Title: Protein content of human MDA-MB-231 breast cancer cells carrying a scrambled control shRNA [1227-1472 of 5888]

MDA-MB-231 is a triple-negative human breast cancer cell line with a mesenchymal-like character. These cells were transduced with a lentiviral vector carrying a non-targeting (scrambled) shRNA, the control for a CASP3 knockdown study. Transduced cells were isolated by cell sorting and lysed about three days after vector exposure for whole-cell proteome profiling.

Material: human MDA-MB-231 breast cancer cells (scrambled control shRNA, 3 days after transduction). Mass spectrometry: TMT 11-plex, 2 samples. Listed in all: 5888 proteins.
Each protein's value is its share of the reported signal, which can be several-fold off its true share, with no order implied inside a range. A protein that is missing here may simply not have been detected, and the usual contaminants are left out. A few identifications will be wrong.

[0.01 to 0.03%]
Alpha-aminoadipic semialdehyde synthase, mitochondrial (AASS); ATP-binding cassette sub-family F member 3 (ABCF3); Adenosine kinase (ADK); ATPase family gene 2 protein homolog A (AFG2A); Protein argonaute-2 (AGO2); Aminoacyl tRNA synthase complex-interacting multifunctional protein 2 (AIMP2); Adenylate kinase 4, mitochondrial (AK4); A-kinase anchor protein 13 (AKAP13); Aldehyde dehydrogenase, mitochondrial (ALDH2); Acidic leucine-rich nuclear phosphoprotein 32 family member B (ANP32B); AP-2 complex subunit alpha-1 (AP2A1); ADP-ribosylation factor GTPase-activating protein 1 (ARFGAP1); Rho GTPase-activating protein 18 (ARHGAP18); Rho guanine nucleotide exchange factor 28 (ARHGEF28); AT-rich interactive domain-containing protein 1A (ARID1A); Actin-related protein 2/3 complex subunit 1B (ARPC1B); Actin-related protein 2/3 complex subunit 5 (ARPC5); ATP synthase peripheral stalk subunit b, mitochondrial (ATP5PB); Beta-2-microglobulin (B2M); Tyrosine-protein kinase BAZ1B (BAZ1B); BRCA2 and CDKN1A-interacting protein (BCCIP); Bcl-2-associated transcription factor 1 (BCLAF1); Ribosome biogenesis protein BOP1 (BOP1); 3'(2'),5'-bisphosphate nucleotidase 1 (BPNT1); Calcium-binding protein 39 (CAB39).
Caveolae-associated protein 3 (CAVIN3); Parafibromin (CDC73); Cyclin-dependent kinase 12 (CDK12); Protein CDV3 homolog (CDV3); Charged multivesicular body protein 2b (CHMP2B); Charged multivesicular body protein 3 (CHMP3); Cysteine and histidine-rich domain-containing protein 1 (CHORDC1); CLIP-associating protein 2 (CLASP2); CCR4-NOT transcription complex subunit 3 (CNOT3); Protein canopy homolog 2 (CNPY2); Catechol O-methyltransferase (COMT); COP9 signalosome complex subunit 2 (COPS2); Quinone oxidoreductase (CRYZ); Cleavage stimulation factor subunit 3 (CSTF3); Catenin beta-1 (CTNNB1); Beta-catenin-like protein 1 (CTNNBL1); CTP synthase 1 (CTPS1); Cathepsin B (CTSB); Dipeptidyl peptidase 1 (CTSC); Cullin-1 (CUL1); Cytochrome c (CYCS); CYFIP-related Rac1 interactor B (CYRIB); N(G),N(G)-dimethylarginine dimethylaminohydrolase 1 (DDAH1); Putative hydrolase DDAH2 (DDAH2); ATP-dependent RNA helicase DDX18 (DDX18).
ATP-dependent RNA helicase DDX50 (DDX50); Probable ATP-dependent RNA helicase DDX6 (DDX6); Protein diaphanous homolog 3 (DIAPH3); Dedicator of cytokinesis protein 7 (DOCK7); Eukaryotic translation elongation factor 1 epsilon-1 (EEF1E1); Translation initiation factor eIF2B subunit gamma (EIF2B3); Eukaryotic translation initiation factor 3 subunit J (EIF3J); Eukaryotic translation initiation factor 4E (EIF4E); Eukaryotic translation initiation factor 4 gamma 3 (EIF4G3); Eukaryotic translation initiation factor 6 (EIF6); Ribosomal RNA small subunit methyltransferase NEP1 (EMG1); Protein enabled homolog (ENAH); Extended synaptotagmin-2 (ESYT2); Exocyst complex component 7 (EXOC7); Four and a half LIM domains protein 2 (FHL2); Peptidyl-prolyl cis-trans isomerase FKBP2 (FKBP2); FYVE and coiled-coil domain-containing protein 1 (FYCO1); Ras GTPase-activating protein-binding protein 2 (G3BP2); Large ribosomal subunit protein mL64 (GADD45GIP1); Gamma-glutamylcyclotransferase (GGCT); GRB10-interacting GYF protein 2 (GIGYF2); ARF GTPase-activating protein GIT2 (GIT2); Glutaminase kidney isoform, mitochondrial (GLS); GMP reductase 2 (GMPR2); Guanine nucleotide-binding protein G(i) subunit alpha-2 (GNAI2).
COP9 signalosome complex subunit 1 (GPS1); Glyoxylate reductase/hydroxypyruvate reductase (GRHPR); GRIP1-associated protein 1 (GRIPAP1); G-rich sequence factor 1 (GRSF1); General transcription factor IIF subunit 2 (GTF2F2); GTP-binding protein 4 (GTPBP4); Protein HEXIM1 (HEXIM1); Porphobilinogen deaminase (HMBS); Heterogeneous nuclear ribonucleoprotein H2 (HNRNPH2); Protein Hook homolog 3 (HOOK3); 3-hydroxyacyl-CoA dehydrogenase type-2 (HSD17B10); Heat shock 70 kDa protein 14 (HSPA14); Isocitrate dehydrogenase [NAD] subunit alpha, mitochondrial (IDH3A); Isocitrate dehydrogenase [NAD] subunit beta, mitochondrial (IDH3B); Inositol monophosphatase 1 (IMPA1); Inositol 1,4,5-trisphosphate-gated calcium channel ITPR3 (ITPR3); Uncharacterized protein KIAA1671 (KIAA1671); Kinesin-like protein KIF13B (KIF13B); Importin subunit alpha-7 (KPNA6); KRR1 small subunit processome component homolog (KRR1); Laminin subunit gamma-1 (LAMC1); DNA ligase 3 (LIG3); Lipoma-preferred partner (LPP); Alpha-2-macroglobulin receptor-associated protein (LRPAP1); Protein LSM12 (LSM12).
U6 snRNA-associated Sm-like protein LSm2 (LSM2); Protein LZIC (LZIC); Mitotic spindle assembly checkpoint protein MAD1 (MAD1L1); Mesencephalic astrocyte-derived neurotrophic factor (MANF); Microtubule-associated protein 1S (MAP1S); LRP chaperone MESD (MESD); Methionine aminopeptidase 2 (METAP2); Methylmalonyl-CoA mutase, mitochondrial (MMUT); U3 small nucleolar ribonucleoprotein protein MPP10 (MPHOSPH10); Mannose-6-phosphate isomerase (MPI); Large ribosomal subunit protein uL11m (MRPL11); Large ribosomal subunit protein mL62 (MRPL58); Small ribosomal subunit protein mS22 (MRPS22); Small ribosomal subunit protein mS26 (MRPS26); Small ribosomal subunit protein mS27 (MRPS27); Monofunctional C1-tetrahydrofolate synthase, mitochondrial (MTHFD1L); Unconventional myosin-Ie (MYO1E); Unconventional myosin-IXb (MYO9B); N-alpha-acetyltransferase 50 (NAA50); RNA cytidine acetyltransferase (NAT10); Kinetochore protein NDC80 homolog (NDC80); Protein NDRG1 (NDRG1); NADH dehydrogenase [ubiquinone] 1 alpha subcomplex assembly factor 2 (NDUFAF2); NADH dehydrogenase [ubiquinone] 1 beta subcomplex subunit 9 (NDUFB9); NADH dehydrogenase [ubiquinone] iron-sulfur protein 8, mitochondrial (NDUFS8).
NADH dehydrogenase [ubiquinone] flavoprotein 2, mitochondrial (NDUFV2); Ubiquitin-like protein NEDD8 (NEDD8); Nexilin (NEXN); Nuclear factor NF-kappa-B p105 subunit (NFKB1); Na(+)/H(+) exchange regulatory cofactor NHE-RF1 (NHERF1); Na(+)/H(+) exchange regulatory cofactor NHE-RF2 (NHERF2); Histone-lysine N-methyltransferase NSD2 (NSD2); Sterol-4-alpha-carboxylate 3-dehydrogenase, decarboxylating (NSDHL); Nuclear pore complex protein Nup155 (NUP155); Protein O-GlcNAcase (OGA); Ubiquitin thioesterase OTUB1 (OTUB1); Platelet-activating factor acetylhydrolase IB subunit alpha1 (PAFAH1B3); Mitochondrial import inner membrane translocase subunit TIM16 (PAM16); Bifunctional 3'-phosphoadenosine 5'-phosphosulfate synthase 2 (PAPSS2); Protein PBDC1 (PBDC1); Sister chromatid cohesion protein PDS5 homolog A (PDS5A); Pyridoxal kinase (PDXK); Prefoldin subunit 4 (PFDN4); Phosphatidylinositol-binding clathrin assembly protein (PICALM); Plakophilin-3 (PKP3); 1-phosphatidylinositol 4,5-bisphosphate phosphodiesterase beta-3 (PLCB3); Pleckstrin homology domain-containing family A member 5 (PLEKHA5); Plexin-B2 (PLXNB2); Polyribonucleotide nucleotidyltransferase 1, mitochondrial (PNPT1); DNA polymerase delta catalytic subunit (POLD1).
Serine/threonine-protein phosphatase PP1-alpha catalytic subunit (PPP1CA); Peptidylprolyl isomerase domain and WD repeat-containing protein 1 (PPWD1); Protein regulator of cytokinesis 1 (PRC1); Peroxiredoxin-4 (PRDX4); Protein arginine N-methyltransferase 5 (PRMT5); Protein PRRC1 (PRRC1); PC4 and SFRS1-interacting protein (PSIP1); Proteasome subunit alpha type-2 (PSMA2); Proteasome subunit beta type-1 (PSMB1); Proteasome subunit beta type-2 (PSMB2); Proteasome subunit beta type-4 (PSMB4); 26S proteasome non-ATPase regulatory subunit 14 (PSMD14); 26S proteasome non-ATPase regulatory subunit 6 (PSMD6); 26S proteasome non-ATPase regulatory subunit 7 (PSMD7); Tyrosine-protein phosphatase non-receptor type 12 (PTPN12); Tyrosine-protein phosphatase non-receptor type 23 (PTPN23); Pyrroline-5-carboxylate reductase 2 (PYCR2); Ras-related protein Rab-11B (RAB11B); Rab11 family-interacting protein 1 (RAB11FIP1); Ras-related protein Rab-21 (RAB21); Rab3 GTPase-activating protein catalytic subunit (RAB3GAP1); Ras-related protein Rab-5A (RAB5A); Ras-related protein Rab-5C (RAB5C); Ras-related C3 botulinum toxin substrate 2 (RAC2); Retinoblastoma-associated protein (RB1).
RNA-binding protein 28 (RBM28); RNA-binding protein 4 (RBM4); Recombining binding protein suppressor of hairless (RBPJ); Transcription factor p65 (RELA); Replication factor C subunit 1 (RFC1); Replication factor C subunit 5 (RFC5); Regulator of G-protein signaling 10 (RGS10); mRNA cap guanine-N(7) methyltransferase (RNMT); Aminopeptidase B (RNPEP); Large ribosomal subunit protein eL42 (RPL36A); Small ribosomal subunit protein uS19 (RPS15); Ras suppressor protein 1 (RSU1); SAP domain-containing ribonucleoprotein (SARNP); Protein scribble homolog (SCRIB); Syntenin-1 (SDCBP); Stromal cell-derived factor 2 (SDF2); Vesicle-trafficking protein SEC22b (SEC22B); Protein transport protein Sec24D (SEC24D); Splicing factor 3A subunit 2 (SF3A2); Small glutamine-rich tetratricopeptide repeat-containing protein alpha (SGTA); Adapter SH3BGRL (SH3BGRL); Endophilin-B2 (SH3GLB2); SH3 domain-containing kinase-binding protein 1 (SH3KBP1); Electrogenic aspartate/glutamate antiporter SLC25A13, mitochondrial (SLC25A13); ADP/ATP translocase 3 (SLC25A6).
Amino acid transporter heavy chain SLC3A2 (SLC3A2); SWI/SNF-related matrix-associated actin-dependent regulator of chromatin subfamily A member 1 (SMARCA1); Sorting nexin-12 (SNX12); Sorting nexin-5 (SNX5); Sorbitol dehydrogenase (SORD); Cytospin-A (SPECC1L); Sorcin (SRI); Signal recognition particle 9 kDa protein (SRP9); Signal recognition particle receptor subunit alpha (SRPRA); Signal transducer and activator of transcription 1-alpha/beta (STAT1); Signal transducer and activator of transcription 3 (STAT3); Serine/threonine-protein kinase 24 (STK24); Syntaxin-7 (STX7); Syntaxin-binding protein 3 (STXBP3); Succinate--CoA ligase [ADP-forming] subunit beta, mitochondrial (SUCLA2); Small ubiquitin-related modifier 2 (SUMO2); Transcription elongation factor SPT6 (SUPT6H); Transforming acidic coiled-coil-containing protein 1 (TACC1); Tubulin-specific chaperone C (TBCC); THO complex subunit 3 (THOC3); Thymocyte nuclear protein 1 (THYN1); Thymosin beta-10 (TMSB10); Tripartite motif-containing protein 16 (TRIM16); Telomerase RNA component interacting RNase (TRIR); Pre-rRNA-processing protein TSR1 homolog (TSR1).
Tubulin--tyrosine ligase-like protein 12 (TTLL12); Tubulin alpha-1C chain (TUBA1C); Tubulin alpha-4A chain (TUBA4A); Ubiquitin-associated and SH3 domain-containing protein B (UBASH3B); Ubiquitin-conjugating enzyme E2 N (UBE2N); E3 ubiquitin-protein ligase UBR4 (UBR4); Putative E3 ubiquitin-protein ligase UBR7 (UBR7); Cytochrome b-c1 complex subunit Rieske, mitochondrial (UQCRFS1); Cytochrome b-c1 complex subunit 6, mitochondrial (UQCRH); U3 small nucleolar RNA-associated protein 4 homolog (UTP4); Vacuolar protein sorting-associated protein 4B (VPS4B); Actin-binding protein WASF2 (WASF2); WD repeat-containing protein 3 (WDR3); WD repeat-containing protein 5 (WDR5); Exportin-5 (XPO5); Transcriptional coactivator YAP1 (YAP1); Zinc finger CCCH-type antiviral protein 1 (ZC3HAV1); BUB3-interacting and GLEBS motif-containing protein ZNF207 (ZNF207); Cytoplasmic 60S subunit biogenesis factor ZNF622 (ZNF622); Zinc finger protein ZPR1 (ZPR1); Zyxin (ZYX).